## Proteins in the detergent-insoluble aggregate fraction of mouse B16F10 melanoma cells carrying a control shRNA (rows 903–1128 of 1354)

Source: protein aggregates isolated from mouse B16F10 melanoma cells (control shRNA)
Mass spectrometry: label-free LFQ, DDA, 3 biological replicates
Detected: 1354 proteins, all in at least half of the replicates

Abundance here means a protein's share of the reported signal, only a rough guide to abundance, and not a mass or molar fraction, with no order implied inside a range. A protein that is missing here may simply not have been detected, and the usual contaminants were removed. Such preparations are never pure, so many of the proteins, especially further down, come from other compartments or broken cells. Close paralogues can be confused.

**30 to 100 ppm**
Gene,Protein name,Annotated in
Aaas,Aladin,nucleus and nuclear pore complex
Aars1,"Alanine--tRNA ligase, cytoplasmic",cytoplasm and nucleus
Abi1,Abl interactor 1,cytoplasm and nucleus
Acad10,Acyl-CoA dehydrogenase family member 10,
Acadm,"Medium-chain specific acyl-CoA dehydrogenase, mitochondrial",mitochondrion
Acat1,"Acetyl-CoA acetyltransferase, mitochondrial",mitochondrion
Acly,ATP-citrate synthase,cytoplasm and cytosol
Acsf2,"Medium-chain acyl-CoA ligase ACSF2, mitochondrial",mitochondrion
Afg2a,ATPase family gene 2 protein homolog A,cytoplasm and mitochondrion
Agfg1,Arf-GAP domain and FG repeat-containing protein 1,nucleus and cytoplasmic vesicle
Agk,"Acylglycerol kinase, mitochondrial",mitochondrion
Ago2,Protein argonaute-2,cytoplasm and p-body
Aifm1,"Apoptosis-inducing factor 1, mitochondrial",mitochondrion and cytoplasm
Alg10b,"Dol-P-Glc:Glc(2)Man(9)GlcNAc(2)-PP-Dol alpha-1,2-glucosyltransferase",endoplasmic reticulum
Angptl2,Angiopoietin-related protein 2,secreted
Anxa1,Annexin A1,nucleus and cytoplasm
Ap1m1,AP-1 complex subunit mu-1,Golgi and cytoplasmic vesicle
Arl6ip6,ADP-ribosylation factor-like protein 6-interacting protein 6,nucleus
Atic,Bifunctional purine biosynthesis protein ATIC,cytoplasm and cytosol
Atp6ap2,Renin receptor,endoplasmic reticulum and lysosome
Atp6v1e1,V-type proton ATPase subunit E 1,apical cell membrane and cytoplasmic vesicle
Atrx,Transcriptional regulator ATRX,nucleus and chromosome
Atxn2,Ataxin-2,cytoplasm
B3galt6,"Beta-1,3-galactosyltransferase 6",Golgi
B4galt7,"Beta-1,4-galactosyltransferase 7",Golgi
B4gat1,"Beta-1,4-glucuronyltransferase 1",Golgi
Bub3,Mitotic checkpoint protein BUB3,nucleus and chromosome
Camk2d,Calcium/calmodulin-dependent protein kinase type II subunit delta,cell membrane and sarcolemma
Cand2,Cullin-associated NEDD8-dissociated protein 2,nucleus
Canx,Calnexin,endoplasmic reticulum and mitochondrion
Cat,Catalase,peroxisome
Cdc37,Hsp90 co-chaperone Cdc37,cytoplasm
Cdc42ep1,Cdc42 effector protein 1,endomembrane system and cytoplasm
Cdk17,Cyclin-dependent kinase 17,
Celf2,CUGBP Elav-like family member 2,nucleus and cytoplasm
Cep162,Centrosomal protein of 162 kDa,cytoplasm and cytoskeleton
Cep72,Centrosomal protein of 72 kDa,cytoplasm and cytoskeleton
Cep95,Centrosomal protein of 95 kDa,cytoplasm and cytoskeleton
Chmp4b,Charged multivesicular body protein 4b,cytoplasm and cytosol
Chpf,Chondroitin sulfate synthase 2,Golgi and cytoplasm
Cirbp,Cold-inducible RNA-binding protein,nucleus and nucleoplasm
Clint1,Clathrin interactor 1,cytoplasm and perinuclear region
Clpb,Mitochondrial disaggregase,mitochondrion
Cnn3,Calponin-3,
Copg2,Coatomer subunit gamma-2,cytoplasm and cytosol
Cttn,Src substrate cortactin,cytoplasm and cytoskeleton
Cyb5r1,NADH-cytochrome b5 reductase 1,membrane
Cycs,"Cytochrome c, somatic",mitochondrion
Cyp51a1,Lanosterol 14-alpha demethylase,endoplasmic reticulum and microsome membrane
Ddx21,Nucleolar RNA helicase 2,nucleus and nucleolus
Ddx41,Probable ATP-dependent RNA helicase DDX41,nucleus and cytoplasm
Dhrs1,Dehydrogenase/reductase SDR family member 1,endoplasmic reticulum
Dnajb1,DnaJ homolog subfamily B member 1,cytoplasm and nucleus
Dnajb2,DnaJ homolog subfamily B member 2,cytoplasm and nucleus
Dnajc9,DnaJ homolog subfamily C member 9,nucleus and cytoplasm
Dnm1,Dynamin-1,cell membrane and membrane
Dpm1,Dolichol-phosphate mannosyltransferase subunit 1,endoplasmic reticulum
Dpysl2,Dihydropyrimidinase-related protein 2,cytoplasm and cytosol
Dsp,Desmoplakin,cell junction and desmosome
Dstn,Destrin,
Edc4,Enhancer of mRNA-decapping protein 4,cytoplasm and p-body
Eif2b1,Translation initiation factor eIF2B subunit alpha,cytoplasm and cytosol
Eif3k,Eukaryotic translation initiation factor 3 subunit K,nucleus and cytoplasm
Eif3m,Eukaryotic translation initiation factor 3 subunit M,cytoplasm
Eif4e2,Eukaryotic translation initiation factor 4E type 2,cytoplasm and p-body
Esyt2,Extended synaptotagmin-2,cell membrane and endoplasmic reticulum
Etfa,"Electron transfer flavoprotein subunit alpha, mitochondrial",mitochondrion
Ezr,Ezrin,apical cell membrane and cell projection
Fam20b,Glycosaminoglycan xylosylkinase,Golgi
Fbl,rRNA 2'-O-methyltransferase fibrillarin,nucleus and nucleolus
Fbxl7,F-box/LRR-repeat protein 7,cytoplasm and cytoskeleton
Fermt2,Fermitin family homolog 2,cytoplasm and cell cortex
Ftl1,Ferritin light chain 1,cytoplasm and cytoplasmic vesicle
Galc,Galactocerebrosidase,lysosome
Gars1,Glycine--tRNA ligase,cytoplasm and mitochondrion
Gart,Trifunctional purine biosynthetic protein adenosine-3,
Gcdh,"Glutaryl-CoA dehydrogenase, mitochondrial",mitochondrion
Gigyf1,GRB10-interacting GYF protein 1,
Gnai2,Guanine nucleotide-binding protein G(i) subunit alpha-2,cytoplasm and cytoskeleton
Golph3,Golgi phosphoprotein 3,Golgi and mitochondrion
Gsk3b,Glycogen synthase kinase-3 beta,cytoplasm and nucleus
Gsn,Gelsolin,cytoplasm and cytoskeleton
Gtpbp1,GTP-binding protein 1,cytoplasm
H2az2/H2az1,Histone H2A.V,nucleus and chromosome
Hexa,Beta-hexosaminidase subunit alpha,lysosome
Hgs,Hepatocyte growth factor-regulated tyrosine kinase substrate,cytoplasm and early endosome membrane
Hmox1,Heme oxygenase 1,endoplasmic reticulum
Homer3,Homer protein homolog 3,cytoplasm and postsynaptic density
Hsd17b11/Hsd17b13,Estradiol 17-beta-dehydrogenase 11,endoplasmic reticulum and lipid droplet
Idh3g,"Isocitrate dehydrogenase [NAD] subunit gamma 1, mitochondrial",mitochondrion
Ilf3,Interleukin enhancer-binding factor 3,nucleus and nucleolus
Ilvbl,2-hydroxyacyl-CoA lyase 2,endoplasmic reticulum
Impdh2,Inosine-5'-monophosphate dehydrogenase 2,cytoplasm and nucleus
Itpripl1,"Inositol 1,4,5-trisphosphate receptor-interacting protein-like 1",cell membrane
Kctd12,BTB/POZ domain-containing protein KCTD12,presynaptic cell membrane and postsynaptic cell membrane
Khdrbs1,"KH domain-containing, RNA-binding, signal transduction-associated protein 1",nucleus and cytoplasm
Kiaa2013,Uncharacterized protein KIAA2013,membrane
Kif23,Kinesin-like protein KIF23,nucleus and cytoplasm
Kpna2,Importin subunit alpha-1,cytoplasm and nucleus
Ktn1,Kinectin,endoplasmic reticulum
Lancl1,Glutathione S-transferase LANCL1,cytoplasm and cell membrane
Lgals9,Galectin-9,cytoplasm and nucleus
Lims1,LIM and senescent cell antigen-like-containing domain protein 1,cell junction and focal adhesion
Lonp1,"Lon protease homolog, mitochondrial",mitochondrion
Lrch3,DISP complex protein LRCH3,cytoplasm
Lta4h,Leukotriene A-4 hydrolase,cytoplasm
Maoa,Amine oxidase [flavin-containing] A,mitochondrion
Map4,Microtubule-associated protein 4,cytoplasm and cytoskeleton
Mark3,MAP/microtubule affinity-regulating kinase 3,cell membrane and cell projection
Mcu,"Calcium uniporter protein, mitochondrial",mitochondrion
Metap2,Methionine aminopeptidase 2,cytoplasm
Mrpl12,Large ribosomal subunit protein bL12m,mitochondrion
Mrs2,"Magnesium transporter MRS2 homolog, mitochondrial",mitochondrion
Msh2,DNA mismatch repair protein Msh2,nucleus and chromosome
Mtap,S-methyl-5'-thioadenosine phosphorylase,cytoplasm and nucleus
Mul1,Mitochondrial ubiquitin ligase activator of NFKB 1,mitochondrion and peroxisome
Myo6,Unconventional myosin-VI,Golgi and nucleus
Naa50,N-alpha-acetyltransferase 50,cytoplasm and nucleus
Nars1,"Asparagine--tRNA ligase, cytoplasmic",cytoplasm
Ndc1,Nucleoporin NDC1,nucleus and nuclear pore complex
Ndufb10,NADH dehydrogenase [ubiquinone] 1 beta subcomplex subunit 10,mitochondrion
Ndufb4,NADH dehydrogenase [ubiquinone] 1 beta subcomplex subunit 4,mitochondrion
Nemf,Ribosome quality control complex subunit NEMF,cytoplasm and cytosol
Nmt2,Glycylpeptide N-tetradecanoyltransferase 2,cytoplasm and membrane
Nolc1,Nucleolar and coiled-body phosphoprotein 1,nucleus and nucleolus
Nop56,Nucleolar protein 56,nucleus and nucleolus
Nup155,Nuclear pore complex protein Nup155,nucleus and nuclear pore complex
Nup98,Nuclear pore complex protein Nup98-Nup96,nucleus and nuclear pore complex
Ociad1,OCIA domain-containing protein 1,endosome
Oxa1l,Mitochondrial inner membrane protein OXA1L,mitochondrion
Pacsin2,Protein kinase C and casein kinase substrate in neurons protein 2,cytoplasm and cytoskeleton
Pafah1b1,Platelet-activating factor acetylhydrolase IB subunit beta,cytoplasm and cytoskeleton
Pam16,Mitochondrial import inner membrane translocase subunit TIM16,mitochondrion
Pcbp4,Poly(rC)-binding protein 4,cytoplasm
Pdcd6,Programmed cell death protein 6,endoplasmic reticulum and cytoplasmic vesicle
Pdlim5,PDZ and LIM domain protein 5,postsynaptic density and presynapse
Pdlim7,PDZ and LIM domain protein 7,cytoplasm and cytoskeleton
Pef1,Peflin,cytoplasm and endoplasmic reticulum
Pign,GPI ethanolamine phosphate transferase 1,endoplasmic reticulum
Pitrm1,"Presequence protease, mitochondrial",mitochondrion
Plcd3,"1-phosphatidylinositol 4,5-bisphosphate phosphodiesterase delta-3",membrane and cytoplasm
Plgrkt,Plasminogen receptor (KT),cell membrane
Plk1,Serine/threonine-protein kinase PLK1,nucleus and chromosome
Pnkd,Probable thioesterase PNKD,cell membrane and mitochondrion
Pomt2,Protein O-mannosyl-transferase 2,endoplasmic reticulum
Ppp1cb,Serine/threonine-protein phosphatase PP1-beta catalytic subunit,cytoplasm and nucleus
Ppp2ca/Ppp2cb,Serine/threonine-protein phosphatase 2A catalytic subunit alpha isoform,cytoplasm and nucleus
Prkaa1,5'-AMP-activated protein kinase catalytic subunit alpha-1,cytoplasm and nucleus
Prps1/Prps2,Ribose-phosphate pyrophosphokinase 1,
Prrc2a,Protein PRRC2A,cytoplasm and nucleus
Psma2,Proteasome subunit alpha type-2,cytoplasm and nucleus
Psma6,Proteasome subunit alpha type-6,cytoplasm and nucleus
Psma7,Proteasome subunit alpha type-7,cytoplasm and nucleus
Psmc1,26S proteasome regulatory subunit 4,cytoplasm and nucleus
Psmc2,26S proteasome regulatory subunit 7,cytoplasm
Psmc3,26S proteasome regulatory subunit 6A,cytoplasm and nucleus
Psmc6,26S proteasome regulatory subunit 10B,cytoplasm and nucleus
Psmd11,26S proteasome non-ATPase regulatory subunit 11,
Psmd2,26S proteasome non-ATPase regulatory subunit 2,
Ptdss2,Phosphatidylserine synthase 2,endoplasmic reticulum and membrane
Ptpmt1,Phosphatidylglycerophosphatase and protein-tyrosine phosphatase 1,mitochondrion
Ptpn14,Tyrosine-protein phosphatase non-receptor type 14,cytoplasm and cytoskeleton
Puf60,Poly(U)-binding-splicing factor PUF60,nucleus
Qars1,Glutamine--tRNA ligase,cytoplasm and cytosol
Qki,KH domain-containing RNA-binding protein QKI,cytoplasm and nucleus
Rae1,mRNA export factor,cytoplasm and nucleus
Ralb/Rala,Ras-related protein Ral-B,cell membrane and midbody
Rbm14,RNA-binding protein 14,nucleus and nucleolus
Rbm28,RNA-binding protein 28,nucleus and nucleolus
Rbm39,RNA-binding protein 39,nucleus
Rbm7,RNA-binding protein 7,nucleus and nucleoplasm
Rdh11,Retinol dehydrogenase 11,endoplasmic reticulum
Rdx,Radixin,cell membrane and cytoplasm
Rfc4,Replication factor C subunit 4,nucleus
RO60,RNA-binding protein Ro60,cytoplasm
Rsu1,Ras suppressor protein 1,
Ruvbl2,RuvB-like 2,nucleus and nucleoplasm
Seh1l,Nucleoporin SEH1,chromosome and centromere
Septin8,Septin-8,cytoplasm and cytoskeleton
Sf1,Splicing factor 1,nucleus
Slc27a4,Long-chain fatty acid transport protein 4,endoplasmic reticulum
Smc3,Structural maintenance of chromosomes protein 3,nucleus and chromosome
Smurf2,E3 ubiquitin-protein ligase SMURF2,nucleus and cytoplasm
Snrpb/Snrpn,Small nuclear ribonucleoprotein-associated protein B,cytoplasm and cytosol
Spats2,Spermatogenesis-associated serine-rich protein 2,cytoplasm
Sting1,Stimulator of interferon genes protein,endoplasmic reticulum and cytoplasm
Stom,Stomatin,cell membrane and cytoplasm
Stx7,Syntaxin-7,early endosome membrane
Sucla2,"Succinate--CoA ligase [ADP-forming] subunit beta, mitochondrial",mitochondrion
Suclg2,"Succinate--CoA ligase [GDP-forming] subunit beta, mitochondrial",mitochondrion
Taok1,Serine/threonine-protein kinase TAO1,cytoplasm
Tapbp,Tapasin,endoplasmic reticulum
Tapt1,Transmembrane anterior posterior transformation protein 1,cytoplasm and cytoskeleton
Tcea1,Transcription elongation factor A protein 1,nucleus
Tcerg1,Transcription elongation regulator 1,nucleus
Tex9,Testis-expressed protein 9,cytoplasm and cytoskeleton
Tfrc,Transferrin receptor protein 1,cell membrane and melanosome
Timm21,Mitochondrial import inner membrane translocase subunit Tim21,mitochondrion
Tmem120a,Transmembrane protein 120A,cell membrane and nucleus
Tmem63b,Mechanosensitive cation channel TMEM63B,cell membrane and endoplasmic reticulum
Tmx1,Thioredoxin-related transmembrane protein 1,endoplasmic reticulum and mitochondrion
Tomm34,Mitochondrial import receptor subunit TOM34,cytoplasm and mitochondrion
Top3b,DNA topoisomerase 3-beta-1,
Tpt1,Translationally-controlled tumor protein,cytoplasm
Tra2a,Transformer-2 protein homolog alpha,nucleus
Trim32,E3 ubiquitin-protein ligase TRIM32,cytoplasm
Ttc8,Tetratricopeptide repeat protein 8,cytoplasm and cytoskeleton
Tubgcp3,Gamma-tubulin complex component 3,cytoplasm and cytoskeleton
Uba1,Ubiquitin-like modifier-activating enzyme 1,cytoplasm and mitochondrion
Ubap2,Ubiquitin-associated protein 2,nucleus and chromosome
Ube2n,Ubiquitin-conjugating enzyme E2 N,nucleus and cytoplasm
Uqcr10,Cytochrome b-c1 complex subunit 9,mitochondrion
Uqcrb,Cytochrome b-c1 complex subunit 7,mitochondrion
Uqcrc2,"Cytochrome b-c1 complex subunit 2, mitochondrial",mitochondrion
Vamp7,Vesicle-associated membrane protein 7,cytoplasmic vesicle and secretory vesicle membrane
Vars1,Valine--tRNA ligase,
Vma12,Vacuolar ATPase assembly protein VMA12,cytoplasmic vesicle and copi-coated vesicle membrane
Wars1,"Tryptophan--tRNA ligase, cytoplasmic",cytoplasm
Wasf2,Actin-binding protein WASF2,cytoplasm and cytoskeleton
Wbp11,WW domain-binding protein 11,nucleus and cytoplasm
Wdr11,WD repeat-containing protein 11,cytoplasm and cytoskeleton
Yif1b,Protein YIF1B,endoplasmic reticulum and Golgi
Ywhab,14-3-3 protein beta/alpha,cytoplasm and melanosome
Ywhaq,14-3-3 protein theta,cytoplasm
Zfpl1,Zinc finger protein-like 1,Golgi
Znf207,BUB3-interacting and GLEBS motif-containing protein ZNF207,nucleus and chromosome